## Host and dietary proteins in faeces of germ-free C57BL/6J mice on a 20% casein diet

Germ-free C57BL/6J mice, which carry no gut microbes, were fed a defined diet whose only protein source was 20% casein, as part of a series of diets differing in protein source, and faecal pellets were collected after a week. Whole pellets were lysed, digested with trypsin and analysed by shotgun mass spectrometry. Without bacteria, faecal protein comes from the host gut lining, its secretions and the food.

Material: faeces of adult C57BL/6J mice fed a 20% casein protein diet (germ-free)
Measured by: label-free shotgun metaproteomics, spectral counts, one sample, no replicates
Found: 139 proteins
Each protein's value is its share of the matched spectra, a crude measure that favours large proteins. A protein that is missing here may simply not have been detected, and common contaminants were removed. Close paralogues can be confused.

| Rank | Gene | Protein | Organism | Amount (%) |
| --- | --- | --- | --- | --- |
| 1 | Mgam | Sucrase-isomaltase, intestinal | Mus musculus | 18 |
| 2 | Fcgbp | Mucin-2 | Mus musculus | 8.4 |
| 3 | Dmbt1 | Scavenger receptor cysteine-rich domain-containing protein DMBT1 | Mus musculus | 8.2 |
| 4 | Alpi | Alkaline phosphatase | Mus musculus | 4.7 |
| 5 | Serpina3k | Serine protease inhibitor A3K | Mus musculus | 3.7 |
| 6 | Zg16 | Zymogen granule membrane protein 16 | Mus musculus | 3.7 |
| 7 | Prss2 | Anionic trypsin-2 | Mus musculus | 2.9 |
| 8 | Naaladl1 | Aminopeptidase NAALADL1 | Mus musculus | 2.6 |
| 9 | Cdhr2 | Cadherin-related family member 2 | Mus musculus | 2.6 |
| 10 | Sis | Sucrase-isomaltase, intestinal | Mus musculus | 2.5 |
| 11 | CSN1S1 | Alpha-S1-casein | Bos taurus | 2.1 |
| 12 | Ca6 | Carbonic anhydrase 6 | Mus musculus | 2.1 |
| 13 | Akp3 | Alkaline phosphatase | Mus musculus | 1.9 |
| 14 | Enpep | Glutamyl aminopeptidase | Mus musculus | 1.6 |
| 15 | Chia | Acidic mammalian chitinase | Mus musculus | 1.6 |
| 16 | Igha | Immunoglobulin heavy constant alpha | Mus musculus | 1.4 |
| 17 | Asah2 | Neutral ceramidase | Mus musculus | 1.4 |
| 18 | Cela3b | Chymotrypsin-like elastase family member 3B | Mus musculus | 1.2 |
| 19 | Clca1 | Calcium-activated chloride channel regulator 1 | Mus musculus | 1.2 |
| 20 | Muc2 | Mucin-2 | Mus musculus | 1.2 |
| 21 | Cdhr5 | Cadherin-related family member 5 | Mus musculus | 0.98 |
| 22 | Serpinb6 | Serpin B6 | Mus musculus | 0.81 |
| 23 | Serpina1b | Alpha-1-antitrypsin 1-2 | Mus musculus | 0.74 |
| 24 | Ceacam1 | Cell adhesion molecule CEACAM1 | Mus musculus | 0.72 |
| 25 | Itln1 | Intelectin-1a | Mus musculus | 0.68 |
| 26 | Dpep1 | Dipeptidase 1 | Mus musculus | 0.68 |
| 27 | Cdh17 | Cadherin-17 | Mus musculus | 0.66 |
| 28 | Mep1b | Meprin A subunit beta | Mus musculus | 0.66 |
| 29 | Klk1 | Kallikrein-1 | Mus musculus | 0.62 |
| 30 | Anxa4 | Annexin A4 | Mus musculus | 0.62 |
| 31 | Cuzd1 | CUB and zona pellucida-like domain-containing protein 1 | Mus musculus | 0.61 |
| 32 | Ttr | Transthyretin | Mus musculus | 0.57 |
| 33 | Lct | Lactase/phlorizin hydrolase | Mus musculus | 0.55 |
| 34 | Cdh1 | Cadherin-1 | Mus musculus | 0.51 |
| 35 | Tff2 | Trefoil factor 2 | Mus musculus | 0.51 |
| 36 | Dpp4 | Dipeptidyl peptidase 4 | Mus musculus | 0.5 |
| 37 | Selenbp1 | Methanethiol oxidase | Mus musculus | 0.5 |
| 38 | Ctrb1 | Chymotrypsinogen B | Mus musculus | 0.43 |
| 39 | P06330 | Ig heavy chain V region AC38 205.12 | Mus musculus | 0.42 |
| 40 | Mme | Neprilysin | Mus musculus | 0.41 |
| 41 | Serpina1a | Alpha-1-antitrypsin 1-1 | Mus musculus | 0.38 |
| 42 | Xpnpep2 | Xaa-Pro aminopeptidase 2 | Mus musculus | 0.37 |
| 43 | Mptx2 | Pentraxin family member | Mus musculus | 0.37 |
| 44 | Ace | Angiotensin-converting enzyme | Mus musculus | 0.37 |
| 45 | Ckmt1 | Creatine kinase U-type, mitochondrial | Mus musculus | 0.37 |
| 46 | RPS27A | Ubiquitin-ribosomal protein eS31 fusion protein | Gallus gallus | 0.35 |
| 47 | Clca4a | Calcium-activated chloride channel regulator 4A | Mus musculus | 0.35 |
| 48 | ACTB | Actin, cytoplasmic 1 | Gallus gallus | 0.35 |
| 49 | Sod1 | Superoxide dismutase [Cu-Zn] | Mus musculus | 0.33 |
| 50 | Psap | Prosaposin | Mus musculus | 0.32 |
| 51 | LC | MAb 110 light chain | Mus musculus | 0.31 |
| 52 | Anpep | Aminopeptidase N | Mus musculus | 0.3 |
| 53 | Scca2 | Squamous cell carcinoma antigen 2 | Mus musculus | 0.27 |
| 54 | Try4 | Trypsin-4 | Mus musculus | 0.26 |
| 55 | Npc2 | NPC intracellular cholesterol transporter 2 | Mus musculus | 0.26 |
| 56 | Adh6a | Alcohol dehydrogenase 6A (class V) | Mus musculus | 0.25 |
| 57 | Mup11 | Major urinary protein 11 | Mus musculus | 0.25 |
| 58 | Enpp3 | Ectonucleotide pyrophosphatase/phosphodiesterase family member 3 | Mus musculus | 0.24 |
| 59 | Plscr1 | Phospholipid scramblase 1 | Mus musculus | 0.21 |
| 60 | Mgam2-ps | Sucrase-isomaltase, intestinal | Mus musculus | 0.21 |
| 61 | Cubn | Cubilin | Mus musculus | 0.2 |
| 62 | SERPINB14 | Ovalbumin | Gallus gallus | 0.19 |
| 63 | Gapdh | Glyceraldehyde-3-phosphate dehydrogenase | Mus musculus | 0.19 |
| 64 | Anxa11 | Annexin A11 | Mus musculus | 0.17 |
| 65 | Serpina3n | Serine protease inhibitor A3N | Mus musculus | 0.17 |
| 66 | Defa1 | Alpha-defensin 1 | Mus musculus | 0.17 |
| 67 | CSN2 | Beta-casein | Bos taurus | 0.16 |
| 68 | Krt19 | Keratin, type I cytoskeletal 19 | Mus musculus | 0.16 |
| 69 | Plb1 | Phospholipase B1, membrane-associated | Mus musculus | 0.16 |
| 70 | Cpb1 | Carboxypeptidase B | Mus musculus | 0.15 |
| 71 | EP3-1VL | EP3-1 light chain variable region | Mus musculus | 0.15 |
| 72 | Obp1a | Odorant-binding protein 1a | Mus musculus | 0.15 |
| 73 | Pigr | Polymeric immunoglobulin receptor | Mus musculus | 0.14 |
| 74 | Tspan8 | Tetraspanin-8 | Mus musculus | 0.14 |
| 75 | Muc17 | Mucin 17, cell surface associated | Mus musculus | 0.14 |
| 76 | Ggt1 | Glutathione hydrolase 1 proenzyme | Mus musculus | 0.14 |
| 77 | Krt8 | Keratin, type II cytoskeletal 8 | Mus musculus | 0.14 |
| 78 | Mep1a | Meprin A subunit alpha | Mus musculus | 0.14 |
| 79 | CSN1S2 | Alpha-S2-casein | Bos taurus | 0.12 |
| 80 | P02789 | Ovotransferrin | Gallus gallus | 0.12 |
| 81 | Npm1 | Nucleophosmin | Mus musculus | 0.11 |
| 82 | Ighv1-72 | Ig heavy chain V region 1-72 | Mus musculus | 0.11 |
| 83 | Prss3b | trypsin | Mus musculus | 0.099 |
| 84 | Ncstn | Nicastrin | Mus musculus | 0.087 |
| 85 | Smpdl3b | Acid sphingomyelinase-like phosphodiesterase 3b | Mus musculus | 0.087 |
| 86 | Leg1 | Protein LEG1 homolog | Mus musculus | 0.087 |
| 87 | CSN3 | Kappa-casein | Bos taurus | 0.087 |
| 88 | Wgn-scFv | Single-chain variable | Mus musculus | 0.087 |
| 89 | Atp1a1 | Sodium/potassium-transporting ATPase subunit alpha-1 | Mus musculus | 0.087 |
| 90 | CG-3 | Beta-conglycinin alpha subunit 1 | Glycine max | 0.074 |
| 91 | Muc13 | Mucin-13 | Mus musculus | 0.074 |
| 92 | Slc25a5 | ADP/ATP translocase 2 | Mus musculus | 0.074 |
| 93 | Maoa | Amine oxidase [flavin-containing] A | Mus musculus | 0.062 |
| 94 | Anxa2 | Annexin A2 | Mus musculus | 0.062 |
| 95 | Igkv6-15 | Immunoglobulin kappa variable 6-15 | Mus musculus | 0.062 |
| 96 | Ldha | L-lactate dehydrogenase A chain | Mus musculus | 0.062 |
| 97 | Mup20 | Major urinary protein 20 | Mus musculus | 0.062 |
| 98 | S100a3 | Protein S100-A3 | Mus musculus | 0.062 |
| 99 | Ace2 | Angiotensin-converting enzyme 2 | Mus musculus | 0.062 |
| 100 | Anxa5 | Annexin A5 | Mus musculus | 0.062 |
| 101 | Anxa13 | Annexin A13 | Mus musculus | 0.062 |
| 102 | Siae | Sialate O-acetylesterase | Mus musculus | 0.05 |
| 103 | Alb | Albumin | Mus musculus | 0.05 |
| 104 | Tff3 | Trefoil factor 3 | Mus musculus | 0.05 |
| 105 | Lypd8l | Uncharacterized protein | Mus musculus | 0.05 |
| 106 | S100a8 | Protein S100-A8 | Mus musculus | 0.05 |
| 107 | Serpinc1 | Antithrombin-III | Mus musculus | 0.05 |
| 108 | Prdx6 | Peroxiredoxin-6 | Mus musculus | 0.05 |
| 109 | KTI3 | Trypsin inhibitor A | Glycine max | 0.05 |
| 110 | LALBA | Alpha-lactalbumin | Bos taurus | 0.05 |
| 111 | Slc3a1 | Amino acid transporter heavy chain SLC3A1 | Mus musculus | 0.05 |
| 112 | S100a6 | Protein S100-A6 | Mus musculus | 0.05 |
| 113 | Cela2a | Chymotrypsin-like elastase family member 2A | Mus musculus | 0.05 |
| 114 | Gp2 | Pancreatic secretory granule membrane major glycoprotein GP2 | Mus musculus | 0.05 |
| 115 | Mdh2 | Malate dehydrogenase, mitochondrial | Mus musculus | 0.05 |
| 116 | Pepd | Xaa-Pro dipeptidase | Mus musculus | 0.05 |
| 117 | Fth1 | Ferritin heavy chain | Mus musculus | 0.05 |
| 118 | Abcb1a | ATP-dependent translocase ABCB1 | Mus musculus | 0.05 |
| 119 | Ca1 | Carbonic anhydrase 1 | Mus musculus | 0.05 |
| 120 | GLUA2 | Glutelin type-A 2 | Oryza sativa | 0.05 |
| 121 | Serpina1d | Alpha-1-antitrypsin 1-4 | Mus musculus | 0.05 |
| 122 | H2BC12 | Histone H2B type 1-K | Bos taurus | 0.037 |
| 123 | P18525 | Ig heavy chain V region 5-84 | Mus musculus | 0.037 |
| 124 | Atp5f1b | ATP synthase F(1) complex catalytic subunit beta, mitochondrial | Mus musculus | 0.037 |
| 125 | Pnlip | Pancreatic triacylglycerol lipase | Mus musculus | 0.037 |
| 126 | Tmigd1 | Transmembrane and immunoglobulin domain-containing protein 1 | Mus musculus | 0.037 |
| 127 | Muc6 | Mucin-6 | Mus musculus | 0.037 |
| 128 | Slc44a4 | Choline transporter-like protein 4 | Mus musculus | 0.037 |
| 129 | Tmprss15 | Enteropeptidase | Mus musculus | 0.037 |
| 130 | Bpifa2 | BPI fold-containing family A member 2 | Mus musculus | 0.037 |
| 131 | P01660 | Ig kappa chain V-III region PC 3741/TEPC 111 | Mus musculus | 0.037 |
| 132 | Ftl1 | Ferritin light chain 1 | Mus musculus | 0.037 |
| 133 | Clps | Colipase | Mus musculus | 0.037 |
| 134 | Slc25a3 | Solute carrier family 25 member 3 | Mus musculus | 0.037 |
| 135 | Bst1 | ADP-ribosyl cyclase/cyclic ADP-ribose hydrolase 2 | Mus musculus | 0.037 |
| 136 | Cycs | Cytochrome c, somatic | Mus musculus | 0.037 |
| 137 | Eps8l3 | Epidermal growth factor receptor kinase substrate 8-like protein 3 | Mus musculus | 0.037 |
| 138 | Obp1b | Odorant-binding protein 1b | Mus musculus | 0.037 |
| 139 | Aqp1 | Aquaporin-1 | Mus musculus | 0.037 |

Intestinal brush-border hydrolases dominate, with sucrase-isomaltase well ahead of mucus proteins such as Fcgbp and Dmbt1, and lactase and alkaline phosphatases also present. Bovine alpha-S1-casein from the diet is detected among the more abundant proteins, consistent with undigested dietary protein reaching the faeces.